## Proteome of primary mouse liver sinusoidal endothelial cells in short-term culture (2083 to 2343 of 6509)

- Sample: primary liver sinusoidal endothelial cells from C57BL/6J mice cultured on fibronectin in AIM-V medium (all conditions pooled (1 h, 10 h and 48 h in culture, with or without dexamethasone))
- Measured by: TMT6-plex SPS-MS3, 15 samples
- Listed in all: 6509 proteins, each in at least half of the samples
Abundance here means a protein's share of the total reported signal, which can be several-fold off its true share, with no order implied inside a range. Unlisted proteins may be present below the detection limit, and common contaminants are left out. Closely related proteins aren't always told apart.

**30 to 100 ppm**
- Acp1 – Low molecular weight phosphotyrosine protein phosphatase
- Actr1a – Alpha-centractin
- Adgrl4 – Adhesion G protein-coupled receptor L4
- Adsl – Adenylosuccinate lyase
- Aga – N(4)-(beta-N-acetylglucosaminyl)-L-asparaginase
- Ago3 – Protein argonaute-3
- Agpat5 – 1-acyl-sn-glycerol-3-phosphate acyltransferase epsilon
- Ahsa1 – Activator of 90 kDa heat shock protein ATPase homolog 1
- Akap8 – A-kinase anchor protein 8
- Akr1c6 – Estradiol 17 beta-dehydrogenase 5
- Akr7a2 – Aflatoxin B1 aldehyde reductase member 2
- Aldh5a1 – Succinate-semialdehyde dehydrogenase, mitochondrial
- Anapc1 – Anaphase-promoting complex subunit 1
- Apool – MICOS complex subunit Mic27
- Arfgap3 – ADP-ribosylation factor GTPase-activating protein 3
- Arhgap26 – Rho GTPase-activating protein 26
- Arhgap29 – Rho GTPase-activating protein 29
- Arid1a – AT-rich interactive domain-containing protein 1A
- Asrgl1 – Isoaspartyl peptidase/L-asparaginase
- Atl1 – Atlastin-1
- Atp5f1d – ATP synthase F(1) complex subunit delta, mitochondrial
- Atp6v0a1 – V-type proton ATPase 116 kDa subunit a 1
- Atxn2 – Ataxin-2
- Aup1 – Lipid droplet-regulating VLDL assembly factor AUP1
- Bag1 – BAG family molecular chaperone regulator 1
- Bcat2 – Branched-chain-amino-acid aminotransferase, mitochondrial
- Becn1 – Beclin-1
- Brcc3 – Lys-63-specific deubiquitinase BRCC36
- Btd – Biotinidase
- Casp4 – Caspase-4
- Ccdc25 – Coiled-coil domain-containing protein 25
- Cd274 – Programmed cell death 1 ligand 1
- Cd47 – Leukocyte surface antigen CD47
- Cdk11b – Cyclin-dependent kinase 11B
- Ces3a – Carboxylesterase 3A
- Cggbp1 – CGG triplet repeat-binding protein 1
- Cherp – Calcium homeostasis endoplasmic reticulum protein
- Cnpy4 – Protein canopy homolog 4
- Commd9 – COMM domain-containing protein 9
- Cops7a – COP9 signalosome complex subunit 7a
- Cpox – Oxygen-dependent coproporphyrinogen-III oxidase, mitochondrial
- Cpsf1 – Cleavage and polyadenylation specificity factor subunit 1
- Cpt2 – Carnitine O-palmitoyltransferase 2, mitochondrial
- Crat – Carnitine O-acetyltransferase
- Crnkl1 – Crooked neck-like protein 1
- Crtap – Cartilage-associated protein
- Csrp2 – Cysteine and glycine-rich protein 2
- Cstb – Cystatin-B
- Cyp27a1 – Sterol 26-hydroxylase, mitochondrial
- Dctn4 – Dynactin subunit 4
- Dcun1d1 – DCN1-like protein 1
- Dennd10 – DENN domain-containing protein 10
- Dennd4c – DENN domain-containing protein 4C
- Denr – Density-regulated protein
- Dlg1 – Disks large homolog 1
- Dnajb2 – DnaJ homolog subfamily B member 2
- Dnajb4 – DnaJ homolog subfamily B member 4
- Dram2 – DNA damage-regulated autophagy modulator protein 2
- Dynlrb1 – Dynein light chain roadblock-type 1
- Ebp – 3-beta-hydroxysteroid-Delta(8),Delta(7)-isomerase
- Eif1ax – Eukaryotic translation initiation factor 1A, X-chromosomal
- Eif3k – Eukaryotic translation initiation factor 3 subunit K
- Eif6 – Eukaryotic translation initiation factor 6
- Emc1 – ER membrane protein complex subunit 1
- Emd – Emerin
- Epha2 – Ephrin type-A receptor 2
- Evi5 – Ecotropic viral integration site 5 protein
- Exoc6b – Exocyst complex component 6B
- Faf1 – FAS-associated factor 1
- Fam107b – Protein FAM107B
- Fam136a – Protein FAM136A
- Farp1 – FERM, ARHGEF and pleckstrin domain-containing protein 1
- Fer – Tyrosine-protein kinase Fer
- Fip1l1 – Pre-mRNA 3'-end-processing factor FIP1
- Fkbp3 – Peptidyl-prolyl cis-trans isomerase FKBP3
- Fkbp8 – Peptidyl-prolyl cis-trans isomerase FKBP8
- Fmnl3 – Formin-like protein 3
- Galm – Galactose mutarotase
- Gatad2b – Transcriptional repressor p66-beta
- Get3 – ATPase GET3
- Gja1 – Gap junction alpha-1 protein
- Gm20521 – Bcl-2-like protein 2
- Gmpr2 – GMP reductase 2
- Gnpda2 – Glucosamine-6-phosphate deaminase 2
- Gosr2 – Golgi SNAP receptor complex member 2
- Gpd1 – Glycerol-3-phosphate dehydrogenase [NAD(+)], cytoplasmic
- Gpkow – G-patch domain and KOW motifs-containing protein
- Gss – Glutathione synthetase
- Gsta3 – Glutathione S-transferase A3
- Gstt1 – Glutathione S-transferase theta-1
- Gstt2 – Glutathione S-transferase theta-2
- Gulo – L-gulonolactone oxidase
- Heatr1 – HEAT repeat-containing protein 1
- Heatr5a – HEAT repeat-containing protein 5A
- Herc6 – E3 ISG15--protein ligase Herc6
- Hnrnph3 – Heterogeneous nuclear ribonucleoprotein H3
- Hpd – 4-hydroxyphenylpyruvate dioxygenase
- Hyal2 – Hyaluronidase-2
- Ifi35 – Interferon-induced 35 kDa protein homolog
- Ifrd1 – Interferon-related developmental regulator 1
- Igha – Ig alpha chain C region
- Inmt – Indolethylamine N-methyltransferase
- Irf9 – Interferon regulatory factor 9
- Iscu – Iron-sulfur cluster assembly enzyme ISCU
- Itm2b – Integral membrane protein 2B
- Kmo – Kynurenine 3-monooxygenase
- Kpna6 – Importin subunit alpha-7
- Kyat3 – Kynurenine--oxoglutarate transaminase 3
- Larp1 – La-related protein 1
- Larp7 – La-related protein 7
- Lclat1 – Lysocardiolipin acyltransferase 1
- Lemd2 – LEM domain-containing protein 2
- Lgals3 – Galectin-3
- Lrrfip1 – Leucine-rich repeat flightless-interacting protein 1
- Lyar – Cell growth-regulating nucleolar protein
- Mafg – Transcription factor MafG
- Man2c1 – Alpha-mannosidase 2C1
- Mapre3 – Microtubule-associated protein RP/EB family member 3
- Mark2 – Serine/threonine-protein kinase MARK2
- Mbd2 – Methyl-CpG-binding domain protein 2
- Mbnl1 – Muscleblind-like protein 1
- Mccc1 – Methylcrotonoyl-CoA carboxylase subunit alpha, mitochondrial
- Mcm6 – DNA replication licensing factor MCM6
- Mfge8 – Lactadherin
- Mid1 – E3 ubiquitin-protein ligase Midline-1
- Mindy1 – Ubiquitin carboxyl-terminal hydrolase MINDY-1
- Mmp14 – Matrix metalloproteinase-14
- Mndal – Myeloid cell nuclear differentiation antigen-like protein
- Mtmr2 – Phosphatidylinositol-3,5-bisphosphate 3-phosphatase MTMR2
- Mtss1 – Protein MTSS 1
- Mug1 – Murinoglobulin-1
- Mxra7 – Matrix-remodeling-associated protein 7
- Mydgf – Myeloid-derived growth factor
- Nae1 – NEDD8-activating enzyme E1 regulatory subunit
- Nap1l1 – Nucleosome assembly protein 1-like 1
- Ncbp1 – Nuclear cap-binding protein subunit 1
- Ndufb5 – NADH dehydrogenase [ubiquinone] 1 beta subcomplex subunit 5, mitochondrial
- Nedd8 – Ubiquitin-like protein NEDD8
- Nln – Neurolysin, mitochondrial
- Nmral1 – NmrA-like family domain-containing protein 1
- Nod1 – Nucleotide-binding oligomerization domain-containing protein 1
- Nr3c1 – Glucocorticoid receptor
- Nub1 – NEDD8 ultimate buster 1
- Nup160 – Nuclear pore complex protein Nup160
- Nup88 – Nuclear pore complex protein Nup88
- Palld – Palladin
- Papss1 – Bifunctional 3'-phosphoadenosine 5'-phosphosulfate synthase 1
- Pcbd2 – Pterin-4-alpha-carbinolamine dehydratase 2
- Pfdn5 – Prefoldin subunit 5
- Pgrmc2 – Membrane-associated progesterone receptor component 2
- Pik3c3 – Phosphatidylinositol 3-kinase catalytic subunit type 3
- Plekhf2 – Pleckstrin homology domain-containing family F member 2
- Plod1 – Procollagen-lysine,2-oxoglutarate 5-dioxygenase 1
- Plscr3 – Phospholipid scramblase 3
- Pmpcb – Mitochondrial-processing peptidase subunit beta
- Ppat – Amidophosphoribosyltransferase
- Ppil1 – Peptidyl-prolyl cis-trans isomerase-like 1
- Ppme1 – Protein phosphatase methylesterase 1
- Ppp1r8 – Nuclear inhibitor of protein phosphatase 1
- Ppp1r9b – Neurabin-2
- Ppp3r1 – Calcineurin subunit B type 1
- Ppp6r1 – Serine/threonine-protein phosphatase 6 regulatory subunit 1
- Ptms – Parathymosin
- Ptpa – Serine/threonine-protein phosphatase 2A activator
- Pxk – PX domain-containing protein kinase-like protein
- Pycr2 – Pyrroline-5-carboxylate reductase 2
- Pycr3 – Pyrroline-5-carboxylate reductase 3
- Q6PIU9 – Uncharacterized protein FLJ45252 homolog
- QNG1 – Queuosine 5'-phosphate N-glycosylase/hydrolase
- Rabep2 – Rab GTPase-binding effector protein 2
- Ranbp3 – Ran-binding protein 3
- Rbbp5 – Retinoblastoma-binding protein 5
- Rbm39 – RNA-binding protein 39
- Rela – Transcription factor p65
- Reps1 – RalBP1-associated Eps domain-containing protein 1
- Rgl2 – Ral guanine nucleotide dissociation stimulator-like 2
- Rheb – GTP-binding protein Rheb
- Rhob – Rho-related GTP-binding protein RhoB
- Ripor1 – Rho family-interacting cell polarization regulator 1
- Rmc1 – Regulator of MON1-CCZ1 complex
- Rmdn3 – Regulator of microtubule dynamics protein 3
- Rnf20 – E3 ubiquitin-protein ligase BRE1A
- Rnmt – mRNA cap guanine-N(7) methyltransferase
- Rpa1 – Replication protein A 70 kDa DNA-binding subunit
- Rpl19 – Large ribosomal subunit protein eL19
- Rpl38 – Large ribosomal subunit protein eL38
- Rprd1b – Regulation of nuclear pre-mRNA domain-containing protein 1B
- Rps15 – Small ribosomal subunit protein uS19
- Rps25 – Small ribosomal subunit protein eS25
- Rsl1d1 – Ribosomal L1 domain-containing protein 1
- S100a16 – Protein S100-A16
- Sap18 – Histone deacetylase complex subunit SAP18
- Sephs1 – Selenide, water dikinase 1
- Septin10 – Septin-10
- Serpina1d – Alpha-1-antitrypsin 1-4
- Serpinb6b – NK13
- Sf3b4 – Splicing factor 3B subunit 4
- Sgpp1 – Sphingosine-1-phosphate phosphatase 1
- Shc1 – SHC-transforming protein 1
- Sirpa – Tyrosine-protein phosphatase non-receptor type substrate 1
- Skic2 – Superkiller complex protein 2
- Skic3 – Superkiller complex protein 3
- Slc12a9 – Solute carrier family 12 member 9
- Slc25a13 – Electrogenic aspartate/glutamate antiporter SLC25A13, mitochondrial
- Slc9a1 – Sodium/hydrogen exchanger 1
- Smarcd2 – SWI/SNF-related matrix-associated actin-dependent regulator of chromatin subfamily D member 2
- Snrpc – U1 small nuclear ribonucleoprotein C
- Snx17 – Sorting nexin-17
- Snx4 – Sorting nexin-4
- Spats2 – Spermatogenesis-associated serine-rich protein 2
- Spcs2 – Signal peptidase complex subunit 2
- Srsf9 – Serine/arginine-rich splicing factor 9
- Stag1 – Cohesin subunit SA-1
- Strn4 – Striatin-4
- Sts – Steryl-sulfatase
- Sub1 – Activated RNA polymerase II transcriptional coactivator p15
- Sympk – Symplekin
- Syne2 – Nesprin-2
- Tbc1d13 – TBC1 domain family member 13
- Tbcel – Tubulin-specific chaperone cofactor E-like protein
- Tecr – Very-long-chain enoyl-CoA reductase
- Tfip11 – Tuftelin-interacting protein 11
- Thoc1 – THO complex subunit 1
- Thoc5 – THO complex subunit 5 homolog
- Timm23 – Mitochondrial import inner membrane translocase subunit Tim23
- Tmed4 – Transmembrane emp24 domain-containing protein 4
- Tmem106a – Transmembrane protein 106A
- Tmem192 – Transmembrane protein 192
- Tmem214 – Transmembrane protein 214
- Tmem87a – Transmembrane protein 87A
- Tnfaip3 – Tumor necrosis factor alpha-induced protein 3
- Tpd52 – Tumor protein D52
- Tra2b – Transformer-2 protein homolog beta
- Trim12c – Tripartite motif-containing 12C
- Trim25 – E3 ubiquitin/ISG15 ligase TRIM25
- Trim30a – Tripartite motif-containing protein 30A
- Trip12 – E3 ubiquitin-protein ligase TRIP12
- Trir – Telomerase RNA component interacting RNase
- Trrap – Transformation/transcription domain-associated protein
- Tsg101 – Tumor susceptibility gene 101 protein
- Tspan14 – Tetraspanin-14
- Ttc38 – Tetratricopeptide repeat protein 38
- Ttr – Transthyretin
- Txnrd2 – Thioredoxin reductase 2, mitochondrial
- Ube2i – SUMO-conjugating enzyme UBC9
- Ube3a – Ubiquitin-protein ligase E3A
- Ufc1 – Ubiquitin-fold modifier-conjugating enzyme 1
- Umps – Uridine 5'-monophosphate synthase
- Usp24 – Ubiquitin carboxyl-terminal hydrolase 24
- Uvrag – UV radiation resistance-associated protein
- Vamp3 – Vesicle-associated membrane protein 3
- Vps26c – Vacuolar protein sorting-associated protein 26C
- Vps45 – Vacuolar protein sorting-associated protein 45
- Wdr11 – WD repeat-containing protein 11
- Wdr13 – WD repeat-containing protein 13
- Wdr44 – WD repeat-containing protein 44
- Wdr48 – WD repeat-containing protein 48
- Wdr82 – WD repeat-containing protein 82
- Xpc – DNA repair protein complementing XP-C cells homolog
- Ythdf1 – YTH domain-containing family protein 1
- Ywhab – 14-3-3 protein beta/alpha